# Arabidopsis thaliana At3g03570, (thale cress) hypothetical protein [AT3G03570]

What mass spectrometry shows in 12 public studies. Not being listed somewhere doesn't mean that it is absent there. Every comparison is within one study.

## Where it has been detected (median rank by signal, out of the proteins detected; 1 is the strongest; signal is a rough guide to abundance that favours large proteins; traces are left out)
- cultured cells	no. 2800 of 5100 (2 studies, 2400 to 3100)
- seedling	no. 3600 of 6200 (2 studies, 3400 to 3800)
- root	no. 4400 of 7600 (3 studies, 3800 to 4700)
- seed	no. 4600 of 7800 (1 study)
- whole plant	no. 4700 of 7600 (2 studies, 3000 to 6500)

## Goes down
- whole seedlings of Arabidopsis thaliana Col-0 grown 3 days in the dark | 24 h white light vs 0 h (etiolated) | 1.8× (n=3)
- whole seedlings of Arabidopsis thaliana Col-0 grown 3 days in the dark | 72 h white light vs 0 h (etiolated) | 2× (n=3)

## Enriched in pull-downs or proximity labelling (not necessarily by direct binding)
- roots of 3-week-old Arabidopsis thaliana seedlings | 5PCP-InsP5 bead pull-down vs control beads | quantified only in InsP7 analog beads (n=2)
- shoots of 3-week-old Arabidopsis thaliana seedlings | 5PCP-InsP5 bead pull-down vs control beads | quantified only in InsP7 analog beads (n=2)

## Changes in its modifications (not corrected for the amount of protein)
- S337 phosphorylation (AT3G03570): Arabidopsis thaliana suspension cell cultures | phosphite vs phosphate-starved | 11× higher (n=3)
- S342 phosphorylation (AT3G03570): Arabidopsis thaliana suspension cell cultures | phosphate vs phosphate-starved | 6.5× higher (n=4)
- S342 phosphorylation (AT3G03570): Arabidopsis thaliana suspension cell cultures | phosphite vs phosphate-starved | 11× higher (n=3)